# Homo sapiens CALHM5 Calcium homeostasis modulator protein 5

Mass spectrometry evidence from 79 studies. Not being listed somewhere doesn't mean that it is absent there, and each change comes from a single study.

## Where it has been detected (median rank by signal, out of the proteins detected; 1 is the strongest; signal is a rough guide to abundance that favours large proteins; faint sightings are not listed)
• temporal artery — rank 970 of 4200 (1 study)
• occipital artery — rank 1200 of 4200 (1 study)
• bone marrow mesenchymal stromal cells — rank 1700 of 4800 (2 studies, 980 to 2300)
• iPSC-derived neural stem cells (Homo sapiens with Zika virus) — rank 1000 of 1500 (1 study)
• aortic valve — rank 1700 of 3800 (1 study)
• blood platelets — rank 1600 of 3200 (3 studies, 920 to 1900)
• platelets — rank 1700 of 3500 (2 studies, 1200 to 2200)
• gingival fibroblasts (Homo sapiens with Human alphaherpesvirus 1) — rank 2100 of 5200 (1 study)
• thoracic aorta — rank 2400 of 6800 (1 study)
• olfactory mucosa — rank 1800 of 3300 (1 study)
• blood outgrowth endothelial cells — rank 2900 of 8300 (1 study)
• bile duct — rank 2200 of 4600 (1 study)
• cardiac endothelial cells — rank 3000 of 8400 (1 study)
• mesangial cells — rank 2800 of 6800 (1 study)
• HFFF-TERT fibroblasts (Homo sapiens with human cytomegalovirus) — rank 2600 of 5800 (1 study)
• IMR-90 cells — rank 3000 of 7500 (1 study)
• cardiac fibroblasts — rank 2200 of 3900 (1 study)
• skeletal muscle — rank 2600 of 5100 (1 study)
• dermal fibroblasts — rank 2800 of 5900 (5 studies, 1100 to 3500)
• endothelial colony forming cells — rank 3400 of 8300 (1 study)
• carotid atherosclerotic plaque — rank 2500 of 4400 (1 study)
• NCI-H2030 cells — rank 2800 of 5600 (2 studies, 2100 to 3500)
• pancreatic tumor — rank 3200 of 7600 (1 study)
• aortic endothelial cells — rank 3600 of 8600 (1 study)
• myotubes — rank 2700 of 4800 (1 study)
• femoral artery — rank 2300 of 3600 (1 study)
• mesenchymal stem cells — rank 2700 of 4500 (2 studies, 1300 to 4100)
• fibroblasts (Homo sapiens with Human betaherpesvirus 5) — rank 3500 of 6900 (1 study)
• liver endothelial cells — rank 3900 of 8400 (1 study)
• foreskin fibroblasts — rank 3000 of 4800 (1 study)
• HUVEC — rank 4000 of 8500 (3 studies, 4000 to 4400)
• MRC-5 cells (Homo sapiens with Simian adenovirus Y25 with Severe acute respiratory syndrome coronavirus 2) — rank 3400 of 5900 (1 study)
• MRC-5 cells — rank 3400 of 5900 (1 study)
• valve interstitial cells — rank 3900 of 7600 (1 study)
• skin — rank 3300 of 5400 (1 study)
• synovial fibroblasts — rank 3500 of 6000 (1 study)
• fibroblasts — rank 3800 of 7000 (4 studies, 2800 to 4900)
• hepatic stellate cells — rank 3700 of 6400 (1 study)
• lung endothelial cells — rank 4300 of 8500 (1 study)
• kidney endothelial cells — rank 4300 of 8500 (1 study)
• liver — rank 3700 of 6300 (2 studies, 2700 to 4700)
• skin fibroblasts — rank 3600 of 5700 (3 studies, 2900 to 5600)
• iPSC-derived endothelial cells — rank 3900 of 6700 (1 study)
• brain endothelial cells — rank 4600 of 8500 (1 study)
• craniopharyngioma — rank 3600 of 5300 (1 study)
• liver sinusoidal endothelial cells — rank 4100 of 6800 (1 study)
• placenta barrier model — rank 4200 of 7000 (1 study)
• organotypic epidermis — rank 4200 of 6700 (1 study)
• peripheral blood mononuclear cells — rank 4200 of 6600 (1 study)
• fibroblasts (Homo sapiens with Murine respirovirus) — rank 4600 of 7300 (1 study)
• left ventricle — rank 4500 of 6700 (2 studies, 4300 to 4700)
• synovial membrane — rank 4800 of 7000 (1 study)
• kidney tubular epithelial cells — rank 5600 of 9200 (1 study)
• colorectal tumor — rank 6000 of 10000 (1 study)

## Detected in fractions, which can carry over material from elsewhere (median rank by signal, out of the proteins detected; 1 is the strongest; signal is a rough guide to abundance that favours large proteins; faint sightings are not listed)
• dermal fibroblasts, extracellular matrix — rank 380 of 1400 (1 study)
• foreskin fibroblasts, nucleus — rank 700 of 4500 (1 study)
• iPSC-derived cardiac fibroblast matrix, decellularized extracellular matrix — rank 1100 of 5700 (1 study)
• NLF cells, plasma membrane — rank 1100 of 4300 (1 study)
• fibroblasts, organelles (Homo sapiens with Murine respirovirus) — rank 1900 of 6700 (1 study)
• IMR-90 cells, soluble fraction — rank 2000 of 7100 (1 study)

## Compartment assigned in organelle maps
• plasma membrane — MRC-5 cells, fibroblasts, HFFF2 cells

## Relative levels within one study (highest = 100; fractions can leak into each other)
• stromal vascular fraction 100, white adipose tissue 34
• NCI-H2030 cells 100, SK-MEL-147 cells 13
• GIN8 cells membranes 100, GIN31 cells membranes 57, GIN28 cells membranes 44

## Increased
• 6 Gy irradiation (48 h) vs untreated, in PBRM1 knockout cells [human 1BR3-hTERT immortalized fibroblasts]: 1.4× (n=2)
• osteogenic induction for 14 days vs growth medium (day 0), mock control cells [human ASC/TERT1 adipose-derived mesenchymal stem cells carrying an empty vector]: 2.9× (n=3)
• triple-negative breast tumor vs matched adjacent non-tumor tissue [surgically resected breast tissue from patients with triple-negative breast cancer]: 2.1× (n=9)
• embryoid body differentiation vs undifferentiated stem cells [embryoid bodies differentiated from human HS980 embryonic stem cells vs human HS980 embryonic stem cells]: 1.5× (n=3)
• HSV-1 infection 36 h vs 0 h [human gingival fibroblasts cultured in vitro]: 2× (n=3)
• HSV-1 infection 48 h vs 0 h [human gingival fibroblasts cultured in vitro]: 2× (n=3)
• HSV-1 infection 72 h vs 0 h [human gingival fibroblasts cultured in vitro]: 2.2× (n=3)
• ATP5F1B knockout vs wild type [human HEK293 cells]: quantified only in ATP5F1B KO (n=3)
• MG132 (from 2 h after infection) vs no MG132, in vaccinia virus infection at 12 h [human HFFF-TERT fibroblasts]: 1.7× (n=3)
• day 14 of neuronal induction vs undifferentiated iPSCs [human iPSC-derived cells carrying doxycycline-inducible NGN2, cultured feeder-free]: quantified only in Day 14 neurons (n=3)
• pro-fibrotic conditions (no bFGF, higher seeding density) vs control (bFGF) [decellularized extracellular matrix deposited by iPSC-derived cardiac fibroblasts]: 3.2× (n=3)
• iPSC-derived endothelial cells (day 21) vs undifferentiated iPSCs [human iPSC-derived endothelial cells vs human induced pluripotent stem cells]: quantified only in iEC (n=3)
• PUM2 siRNA vs non-targeting siRNA [human KGN granulosa tumor cells]: 1.6× (n=3)
• TGF-β1 vs untreated [human LX-2 hepatic stellate cell line lysates]: 1.6× (n=6)
• YKL-06-102 (24 h) vs DMSO [human MM.1S multiple myeloma cells]: 1.8× (n=2)

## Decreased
• rosiglitazone vs solvent control [adipocytes differentiated in culture from stromal vascular fraction cells of human subcutaneous adipose tissue]: 1.6× (n=7)
• iPSC 201B7 vs parental dermal fibroblasts [human induced pluripotent stem cells 201B7 vs human dermal fibroblasts HDF1388 in culture]: quantified only in Fibroblasts (n=3)
• CL1-5 cell line vs CL1-0 cell line [membrane proteins from human lung adenocarcinoma cell lines]: quantified only in CL1-0 (n=3)
• formalin-fixed paraffin-embedded vs fresh frozen preservation [WHO grade I meningioma tumour tissue from patients]: 2× (n=8)
• IGF1 supplementation vs none, day 1 of differentiation [primary human myotubes differentiated in culture from skeletal muscle myoblasts in serum-free medium]: 2.1× (n=4)
• IGF1 supplementation vs none, day 3 of differentiation [primary human myotubes differentiated in culture from skeletal muscle myoblasts in serum-free medium]: 1.6× (n=4)
• rosiglitazone vs DMSO (8 days) [in vitro differentiated human SGBS adipocytes]: 1.6× (n=3)

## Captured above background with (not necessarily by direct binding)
• IFNAR1-TurboID vs Lyn11-GFP-TurboID, both with IFN-α2 for 60 min [streptavidin pull-downs of biotinylated proteins from human MRC-5/hTERT lung fibroblasts expressing TurboID fusions]: quantified only in IFNAR1 60 min (n=3)

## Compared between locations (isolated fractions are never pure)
• isolated cerebral vessels vs bulk cortical tissue [cortical brain tissue of healthy adult humans]: quantified only in Isolated vessels (n=4)
• hepatic stellate cells vs hepatocytes [Homo sapiens]: quantified only in Stellate cells (n=3)
• fibroblast-like synoviocytes vs mesenchymal stromal cells [Homo sapiens]: 2.3× lower (n=5)
• whole adipose tissue vs stromal vascular fraction [Homo sapiens]: 2.5× lower (n=7)